LOC123104205 Proton pump-interactor 1, Triticum aestivum

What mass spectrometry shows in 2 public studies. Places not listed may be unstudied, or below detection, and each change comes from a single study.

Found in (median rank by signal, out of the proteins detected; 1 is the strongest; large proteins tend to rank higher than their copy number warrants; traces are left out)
  root — #1100 of 6100 (1 study)
  wheat flour — #1200 of 1900 (1 study)
  sourdough (microbial community with Triticum aestivum) — #1500 of 2500 (1 study)